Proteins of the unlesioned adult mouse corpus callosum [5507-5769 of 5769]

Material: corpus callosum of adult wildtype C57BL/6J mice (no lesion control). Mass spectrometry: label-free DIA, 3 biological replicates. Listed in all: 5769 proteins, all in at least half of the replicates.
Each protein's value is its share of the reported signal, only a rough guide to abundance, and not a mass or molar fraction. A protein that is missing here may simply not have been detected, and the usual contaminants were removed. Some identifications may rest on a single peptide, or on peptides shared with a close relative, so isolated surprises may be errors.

Hexokinase-3 (Hk3): 0.23 ppm; Small G protein signaling modulator 3 (Sgsm3): 0.23 ppm; Kelch-like protein 11 (Klhl11): 0.23 ppm, found in 2 of 3; Transformation/transcription domain-associated protein (Trrap): 0.23 ppm; TBC1 domain family member 7 (Tbc1d7): 0.22 ppm; Delta and Notch-like epidermal growth factor-related receptor (Dner): 0.22 ppm; GPI-anchor transamidase (Pigk): 0.22 ppm; ADP-ribosylation factor-like protein 4C (Arl4c): 0.22 ppm; Conserved oligomeric Golgi complex subunit 3 (Cog3): 0.22 ppm; WD repeat-containing protein 20 (Wdr20): 0.22 ppm, found in 2 of 3; Integrator complex assembly factor WDR73 (Wdr73): 0.22 ppm; TATA box-binding protein-like 1 (Tbpl1): 0.22 ppm, found in 2 of 3; Transmembrane emp24 domain-containing protein 1 (Tmed1): 0.22 ppm.
Transmembrane protein 87A (Tmem87a): 0.22 ppm; RNA polymerase II subunit A C-terminal domain phosphatase (Ctdp1): 0.22 ppm; DnaJ homolog subfamily C member 2 (Dnajc2): 0.22 ppm, found in 2 of 3; Zinc finger C3HC-type protein 1 (Zc3hc1): 0.22 ppm; Mediator of RNA polymerase II transcription subunit 23 (Med23): 0.22 ppm; Adrenodoxin, mitochondrial (Fdx1): 0.22 ppm, found in 2 of 3; GRIP and coiled-coil domain-containing protein 2 (Gcc2): 0.22 ppm; Anoctamin-3 (Ano3): 0.22 ppm; TM2 domain-containing protein 2 (Tm2d2): 0.21 ppm; Putative mitochondrial transporter UCP3 (Ucp3): 0.21 ppm; Myomegalin (Pde4dip): 0.21 ppm; Testis-expressed protein 264 homolog (Tex264): 0.21 ppm; Ninjurin-1 (Ninj1): 0.21 ppm.
Store-operated calcium entry-associated regulatory factor (Saraf): 0.21 ppm; FH1/FH2 domain-containing protein 3 (Fhod3): 0.21 ppm, found in 2 of 3; Neuroglobin (Ngb): 0.21 ppm; Cytoplasmic polyadenylation element-binding protein 2 (Cpeb2): 0.21 ppm; Interferon-induced protein with tetratricopeptide repeats 3 (Ifit3): 0.21 ppm; Insulin-like growth factor-binding protein 5 (Igfbp5): 0.21 ppm; Solute carrier family 35 member B1 (Slc35b1): 0.2 ppm, found in 2 of 3; DnaJ homolog subfamily C member 9 (Dnajc9): 0.2 ppm, found in 2 of 3; Ribosomal oxygenase 1 (Riox1): 0.2 ppm, found in 2 of 3; Zinc finger Ran-binding domain-containing protein 2 (Zranb2): 0.2 ppm; NADH dehydrogenase (ubiquinone) complex I, assembly factor 6 (Ndufaf6): 0.2 ppm, found in 2 of 3; Indolethylamine N-methyltransferase (Inmt): 0.2 ppm; Sentrin-specific protease 3 (Senp3): 0.2 ppm.
Copine-8 (Cpne8): 0.2 ppm; Eukaryotic peptide chain release factor GTP-binding subunit ERF3B (Gspt2): 0.2 ppm, found in 2 of 3; Triggering receptor expressed on myeloid cells 2 (Trem2): 0.2 ppm; Sperm-associated antigen 7 (Spag7): 0.2 ppm, found in 2 of 3; YTH domain-containing protein 1 (Ythdc1): 0.19 ppm, found in 2 of 3; SAGA-associated factor 29 (Sgf29): 0.19 ppm; Tyrosine-protein kinase ABL1 (Abl1): 0.19 ppm, found in 2 of 3; KN motif and ankyrin repeat domains 1 (Kank1/Kank2): 0.19 ppm; AT-rich interactive domain-containing protein 1A (Arid1a): 0.19 ppm, found in 2 of 3; Ephrin type-A receptor 7 (Epha7): 0.19 ppm; Zinc finger MYM-type protein 3 (Zmym3): 0.19 ppm, found in 2 of 3; ORM1-like protein 3 (Ormdl3): 0.19 ppm; F-box only protein 42 (Fbxo42): 0.18 ppm.
ATP-binding cassette sub-family A member 7 (Abca7): 0.18 ppm; Transcriptional repressor CTCF (Ctcf): 0.18 ppm, found in 2 of 3; Segment polarity protein dishevelled homolog DVL-3 (Dvl3): 0.18 ppm, found in 2 of 3; ARF GTPase-activating protein GIT2 (Git2): 0.18 ppm; CBY1-interacting BAR domain-containing protein 2 (Cibar2): 0.18 ppm; Bone morphogenetic protein receptor type-1A (Bmpr1a/Bmpr1b): 0.18 ppm; Docking protein 6 (Dok6): 0.18 ppm; Protein-associating with the carboxyl-terminal domain of ezrin (Scyl3): 0.18 ppm; E3 ubiquitin-protein ligase TRIM33 (Trim33): 0.18 ppm, found in 2 of 3; DNA-directed RNA polymerase II subunit RPB9 (Polr2i): 0.18 ppm, found in 2 of 3; 2-hydroxyacyl-CoA lyase 1 (Hacl1): 0.18 ppm, found in 2 of 3; Complement factor B (Cfb): 0.17 ppm; Mitochondrial 2-oxodicarboxylate carrier (Slc25a21): 0.17 ppm, found in 2 of 3.
Ribosomal oxygenase 2 (Riox2): 0.17 ppm, found in 2 of 3; Unconventional myosin-IXa (Myo9a): 0.17 ppm, found in 2 of 3; Serine/threonine-protein kinase ULK2 (Ulk2): 0.17 ppm; Matrix-remodeling-associated protein 7 (Mxra7): 0.17 ppm, found in 2 of 3; KICSTOR complex protein ITFG2 (Itfg2): 0.17 ppm; Pleckstrin homology domain-containing family M member 2 (Plekhm2): 0.17 ppm; Melanoma inhibitory activity protein 2 (Mia2): 0.17 ppm; Phosphatidylinositol 3,4,5-trisphosphate 5-phosphatase 1 (Inpp5d): 0.16 ppm; HEAT repeat-containing protein 6 (Heatr6): 0.16 ppm; THO complex subunit 5 homolog (Thoc5): 0.16 ppm; Peroxidasin homolog (Pxdn): 0.16 ppm, found in 2 of 3; Rho GTPase-activating protein 45 (Arhgap45): 0.16 ppm; Inositol hexakisphosphate and diphosphoinositol-pentakisphosphate kinase 2 (Ppip5k2): 0.16 ppm.
Calcium/manganese antiporter SLC30A10 (Slc30a10): 0.16 ppm; Death-inducer obliterator 1 (Dido1): 0.16 ppm; SWI/SNF-related matrix-associated actin-dependent regulator of chromatin subfamily A containing DEAD/H box 1 (Smarcad1): 0.16 ppm; Mediator of RNA polymerase II transcription subunit 24 (Med24): 0.16 ppm; Ubiquitin-conjugating enzyme E2 G2 (Ube2g2): 0.16 ppm, found in 2 of 3; Bifunctional 3'-phosphoadenosine 5'-phosphosulfate synthase 2 (Papss2): 0.16 ppm; Zinc finger protein neuro-d4 (Dpf1): 0.15 ppm; CDK5 and ABL1 enzyme substrate 1 (Cables1): 0.15 ppm; E3 ubiquitin-protein ligase UBR5 (Ubr5): 0.15 ppm; Protein S100-A9 (S100a9): 0.15 ppm; Ryanodine receptor 3 (Ryr3): 0.15 ppm; WD repeat and FYVE domain-containing protein 2 (Wdfy2): 0.15 ppm; Cytokine receptor-like factor 3 (Crlf3): 0.15 ppm, found in 2 of 3.
5'-3' exonuclease PLD4 (Pld4): 0.15 ppm; Rho GTPase-activating protein 20 (Arhgap20): 0.15 ppm, found in 2 of 3; Claudin-10 (Cldn10): 0.15 ppm; BAG family molecular chaperone regulator 4 (Bag4): 0.15 ppm, found in 2 of 3; Lariat debranching enzyme (Dbr1): 0.14 ppm; Metallophosphoesterase MPPED2 (Mpped2): 0.14 ppm, found in 2 of 3; Dual specificity mitogen-activated protein kinase kinase 3 (Map2k3): 0.14 ppm, found in 2 of 3; SAP30-binding protein (Sap30bp): 0.14 ppm; Nuclear factor of activated T-cells 5 (Nfat5): 0.14 ppm; Protein mono-ADP-ribosyltransferase PARP12 (Parp12): 0.14 ppm; Receptor-type tyrosine-protein phosphatase R (Ptprr): 0.14 ppm, found in 2 of 3; BBSome complex member BBS1 (Bbs1): 0.14 ppm; Probable RNA-binding protein EIF1AD (Eif1ad): 0.14 ppm, found in 2 of 3.
Influenza virus NS1A-binding protein homolog (Ivns1abp): 0.14 ppm, found in 2 of 3; CTTNBP2 N-terminal-like protein (Cttnbp2nl): 0.14 ppm, found in 2 of 3; Papillary Renal Cell carcinoma (Translocation-associated) (Prcc): 0.13 ppm; Protein virilizer homolog (Virma): 0.13 ppm; Somatotropin (Gh1): 0.13 ppm; Insulin-like growth factor-binding protein 4 (Igfbp4): 0.13 ppm; Caveolin-2 (Cav2): 0.13 ppm; BLOC-1-related complex subunit 7 (Borcs7): 0.13 ppm; Telomere length regulation protein TEL2 homolog (Telo2): 0.13 ppm; Rho GTPase-activating protein 7 (Dlc1): 0.13 ppm; CST complex subunit CTC1 (Ctc1): 0.13 ppm, found in 2 of 3; Calcium-responsive transactivator (Ss18l1): 0.12 ppm; F-box only protein 44 (Fbxo44): 0.12 ppm.
Ribonuclease H2 subunit B (Rnaseh2b): 0.12 ppm, found in 2 of 3; WW domain-containing adapter protein with coiled-coil (Wac): 0.12 ppm; Carbohydrate sulfotransferase 2 (Chst2): 0.12 ppm, found in 2 of 3; Uncharacterized protein C1orf21 homolog (Q8K207): 0.12 ppm; Metalloreductase STEAP3 (Steap3): 0.12 ppm, found in 2 of 3; Exosome complex component MTR3 (Exosc6): 0.12 ppm; Cleavage and polyadenylation specificity factor subunit 2 (Cpsf2): 0.12 ppm; FAS-associated death domain protein (Fadd): 0.11 ppm; RCC1 and BTB domain-containing protein 2 (Rcbtb2): 0.11 ppm, found in 2 of 3; Zinc finger RNA-binding protein 2 (Zfr2): 0.11 ppm; Leucine-rich repeat transmembrane protein FLRT1 (Flrt1): 0.11 ppm; Tetraspanin-15 (Tspan15): 0.11 ppm; Cysteine and glycine-rich protein 2 (Csrp2): 0.11 ppm, found in 2 of 3.
Single-pass membrane and coiled-coil domain-containing protein 3 (Smco3): 0.11 ppm; Transcription factor HIVEP2 (Hivep2): 0.11 ppm, found in 2 of 3; Ergosterol biosynthetic protein 28 homolog (Erg28): 0.11 ppm; Calsyntenin-2 (Clstn2): 0.11 ppm; UPF0449 protein C19orf25 homolog (Q9D7E4): 0.11 ppm; Activating signal cointegrator 1 complex subunit 1 (Ascc1): 0.11 ppm; Nucleolar complex protein 4 homolog (Noc4l): 0.1 ppm; Chromogranin-A (Chga): 0.1 ppm, found in 2 of 3; 26S proteasome non-ATPase regulatory subunit 10 (Psmd10): 0.1 ppm, found in 2 of 3; Insulin receptor substrate 2 (Irs2): 0.1 ppm, found in 2 of 3; Sulfotransferase 1A1 (Sult1a1): 0.1 ppm, found in 2 of 3; E3 ubiquitin-protein ligase SH3RF1 (Sh3rf1): 0.1 ppm; Alpha-1-acid glycoprotein 1 (Orm1): 0.1 ppm.
Mitogen-activated protein kinase kinase kinase kinase 5 (Map4k5): 0.099 ppm; Nuclear protein MDM1 (Mdm1): 0.098 ppm, found in 2 of 3; E3 ubiquitin-protein ligase UHRF2 (Uhrf2): 0.098 ppm, found in 2 of 3; Telomeric repeat-binding factor 2 (Terf2): 0.097 ppm, found in 2 of 3; Interferon-induced very large GTPase 1 (Gvin1): 0.097 ppm; Ubiquitin carboxyl-terminal hydrolase 34 (Usp34): 0.096 ppm; Small ubiquitin-related modifier 2 (Sumo2): 0.095 ppm; Leucine-rich repeat serine/threonine-protein kinase 2 (Lrrk2): 0.093 ppm, found in 2 of 3; Trinucleotide repeat-containing gene 6B protein (Tnrc6b): 0.093 ppm; Conserved oligomeric Golgi complex subunit 8 (Cog8): 0.093 ppm, found in 2 of 3; Lysine-specific demethylase 3B (Kdm3b): 0.092 ppm, found in 2 of 3; Neurogenic differentiation factor 2 (Neurod2): 0.092 ppm, found in 2 of 3; U4/U6 small nuclear ribonucleoprotein Prp3 (Prpf3): 0.091 ppm, found in 2 of 3.
Semaphorin-6B (Sema6b): 0.09 ppm; TNF receptor-associated factor 2 (Traf2): 0.09 ppm; StAR-related lipid transfer protein 13 (Stard13): 0.09 ppm; ER lumen protein-retaining receptor 2 (Kdelr2): 0.088 ppm; Interferon-induced transmembrane protein 3 (Ifitm3): 0.086 ppm, found in 2 of 3; Mitochondrial inner membrane protease ATP23 homolog (Atp23): 0.086 ppm, found in 2 of 3; Kelch-like ECH-associated protein 1 (Keap1): 0.085 ppm; Tyrosine-protein kinase JAK1 (Jak1): 0.085 ppm; M-phase phosphoprotein 8 (Mphosph8): 0.085 ppm, found in 2 of 3; Transcription factor SOX-10 (Sox10): 0.085 ppm, found in 2 of 3; High mobility group nucleosome-binding domain-containing protein 3 (Hmgn3): 0.083 ppm; Purkinje cell protein 4-like protein 1 (Pcp4l1): 0.083 ppm; Centrosomal protein of 120 kDa (Cep120): 0.083 ppm.
Carnosine synthase 1 (Carns1): 0.082 ppm; 1-phosphatidylinositol 4,5-bisphosphate phosphodiesterase delta-4 (Plcd4): 0.082 ppm, found in 2 of 3; Mitochondrial ubiquitin ligase activator of NFKB 1 (Mul1): 0.082 ppm, found in 2 of 3; Cytochrome c oxidase subunit 4 isoform 2, mitochondrial (Cox4i2): 0.08 ppm, found in 2 of 3; Biorientation of chromosomes in cell division protein 1-like 1 (Bod1l/Bod1): 0.078 ppm; Early growth response protein 3 (Egr3): 0.078 ppm, found in 2 of 3; Gamma-tubulin complex component 6 (Tubgcp6): 0.078 ppm, found in 2 of 3; Josephin-2 (Josd2): 0.077 ppm; HEAT repeat-containing protein 5A (Heatr5a): 0.077 ppm; Eukaryotic translation initiation factor 4E type 2 (Eif4e2): 0.073 ppm; FYN-binding protein 1 (Fyb1): 0.073 ppm, found in 2 of 3; Stabilin-1 (Stab1): 0.072 ppm, found in 2 of 3; Eukaryotic translation initiation factor 4E type 3 (Eif4e3): 0.072 ppm, found in 2 of 3.
Tyrosine-protein phosphatase non-receptor type 12 (Ptpn12): 0.07 ppm, found in 2 of 3; CAP-Gly domain-containing linker protein 4 (Clip4): 0.069 ppm, found in 2 of 3; A-kinase anchor protein 8 (Akap8): 0.068 ppm; Alpha-actinin-3 (Actn3): 0.067 ppm, found in 2 of 3; Myelin protein zero-like protein 1 (Mpzl1): 0.066 ppm, found in 2 of 3; Frataxin, mitochondrial (Fxn): 0.064 ppm, found in 2 of 3; Heme transporter HRG1 (Slc48a1): 0.062 ppm, found in 2 of 3; Synaptic plasticity regulator PANTS (Q3U595): 0.062 ppm, found in 2 of 3; Major facilitator superfamily domain-containing protein 10 (Mfsd10): 0.06 ppm, found in 2 of 3; Cytosolic phospholipase A2 (Pla2g4a): 0.06 ppm; FH1/FH2 domain-containing protein 1 (Fhod1): 0.06 ppm, found in 2 of 3; Friend virus susceptibility protein 1 (Fv1): 0.059 ppm; Palmitoyltransferase ZDHHC8 (Zdhhc8): 0.057 ppm.
Endoplasmic reticulum-Golgi intermediate compartment protein 2 (Ergic2): 0.057 ppm, found in 2 of 3; Scaffold attachment factor B2 (Safb2): 0.056 ppm; Antigen peptide transporter 1 (Tap1): 0.053 ppm, found in 2 of 3; Dehydrogenase/reductase SDR family member 11 (Dhrs11): 0.052 ppm, found in 2 of 3; CWF19-like protein 1 (Cwf19l1): 0.05 ppm; Transmembrane prolyl 4-hydroxylase (P4htm): 0.05 ppm; Transcription elongation factor SPT6 (Supt6h): 0.05 ppm; Ectonucleoside triphosphate diphosphohydrolase 4 (Entpd4): 0.049 ppm; Protein unc-79 homolog (Unc79): 0.048 ppm; p21-activated protein kinase-interacting protein 1 (Pak1ip1): 0.047 ppm, found in 2 of 3; Alsin (Als2): 0.047 ppm, found in 2 of 3; Sentrin-specific protease 7 (Senp7): 0.046 ppm, found in 2 of 3; Swi5-dependent recombination DNA repair protein 1 homolog (Sfr1): 0.045 ppm, found in 2 of 3.
Forkhead box protein P1 (Foxp1): 0.045 ppm, found in 2 of 3; Chloride channel protein 2 (Clcn2): 0.044 ppm, found in 2 of 3; Lysine-specific histone demethylase 1A (Kdm1a): 0.044 ppm; Probable ATP-dependent RNA helicase DDX27 (Ddx27): 0.043 ppm; KICSTOR subunit 2 (Kics2): 0.042 ppm, found in 2 of 3; Stomatin (Stom): 0.041 ppm, found in 2 of 3; H/ACA ribonucleoprotein complex subunit 3 (Nop10): 0.041 ppm, found in 2 of 3; Dual specificity calcium/calmodulin-dependent 3',5'-cyclic nucleotide phosphodiesterase 1C (Pde1c): 0.04 ppm, found in 2 of 3; Protein RRP5 homolog (Pdcd11): 0.04 ppm; Myc-associated zinc finger protein (Maz): 0.039 ppm; Non-histone chromosomal protein HMG-17 (Hmgn2): 0.039 ppm; CXXC-type zinc finger protein 1 (Cxxc1): 0.039 ppm, found in 2 of 3; SH3 and cysteine-rich domain-containing protein 2 (Stac2): 0.038 ppm.
Tyrosine-protein kinase BTK (Btk): 0.038 ppm, found in 2 of 3; Proline-rich protein 18 (Prr18): 0.037 ppm, found in 2 of 3; Phosphatidylinositol-3,5-bisphosphate 3-phosphatase MTMR3 (Mtmr3): 0.037 ppm, found in 2 of 3; Ribosomal RNA small subunit methyltransferase NEP1 (Emg1): 0.035 ppm, found in 2 of 3; E3 ubiquitin-protein ligase TRIM65 (Trim65): 0.035 ppm, found in 2 of 3; RNA-binding protein 26 (Rbm26): 0.035 ppm; Protein FAM13C (Fam13c): 0.035 ppm; GRIP and coiled-coil domain-containing protein 1 (Gcc1): 0.035 ppm, found in 2 of 3; Spermatogenesis-associated protein 2 (Spata2): 0.034 ppm; cGMP-specific 3',5'-cyclic phosphodiesterase (Pde5a): 0.031 ppm; Cleavage stimulation factor subunit 2 tau variant (Cstf2t): 0.03 ppm; Neutrophil cytosol factor 4 (Ncf4): 0.03 ppm, found in 2 of 3; Pyroglutamyl-peptidase 1 (Pgpep1): 0.03 ppm, found in 2 of 3.
Histone lysine acetyltransferase CREBBP (Crebbp): 0.027 ppm, found in 2 of 3; Probable tRNA(His) guanylyltransferase (Thg1l): 0.027 ppm, found in 2 of 3; Amine oxidase [copper-containing] 3 (Aoc3): 0.027 ppm, found in 2 of 3; Bifunctional UDP-N-acetylglucosamine 2-epimerase/N-acetylmannosamine kinase (Gne): 0.026 ppm, found in 2 of 3; Vesicle-associated membrane protein 8 (Vamp8): 0.024 ppm; A-kinase anchor protein 9 (Akap9): 0.024 ppm, found in 2 of 3; Phosphatidylinositol 4,5-bisphosphate 3-kinase catalytic subunit delta isoform (Pik3cd): 0.023 ppm, found in 2 of 3; Potassium voltage-gated channel subfamily B member 2 (Kcnb2): 0.022 ppm, found in 2 of 3; UDP-glucuronosyltransferase 1A7 (Ugt1a7): 0.022 ppm, found in 2 of 3; E3 ubiquitin-protein ligase DTX3L (Dtx3l): 0.022 ppm, found in 2 of 3; Docking protein 4 (Dok4): 0.019 ppm, found in 2 of 3; Protein FMC1 homolog (Fmc1): 0.018 ppm; Trafficking protein, kinesin-binding 2 (Trak2): 0.018 ppm, found in 2 of 3.
BMP-2-inducible protein kinase (Bmp2k): 0.016 ppm, found in 2 of 3; Cyclic AMP-dependent transcription factor ATF-2 (Atf2/Atf7): 0.015 ppm, found in 2 of 3; Complement component C8 alpha chain (C8a): 0.015 ppm, found in 2 of 3; Mediator of RNA polymerase II transcription subunit 15 (Med15): 0.015 ppm; Sodium- and chloride-dependent taurine transporter (Slc6a6): 0.013 ppm; Serine/threonine-protein kinase VRK1 (Vrk1): 0.012 ppm, found in 2 of 3; Microtubule cross-linking factor 1 (Mtcl1): 0.011 ppm, found in 2 of 3; Probable tRNA (uracil-O(2)-)-methyltransferase (Trmt44): 0.011 ppm, found in 2 of 3; Cytochrome c oxidase copper chaperone (Cox17): 0.0092 ppm, found in 2 of 3; Family with sequence similarity 184, member A (Fam184a): 0.009 ppm; Gem (Nuclear organelle) associated protein 4 (Gemin4): 0.0086 ppm, found in 2 of 3; E3 ubiquitin-protein ligase TRIM35 (Trim35): 0.008 ppm, found in 2 of 3; E3 ubiquitin-protein ligase ZNF598 (Znf598): 0.0068 ppm.
Transcriptional repressor NF-X1 (Nfx1): 0.0056 ppm, found in 2 of 3; Nuclear pore complex protein Nup153 (Nup153): 0.0047 ppm, found in 2 of 3; 7SK snRNA methylphosphate capping enzyme (Mepce): 0.0019 ppm, found in 2 of 3.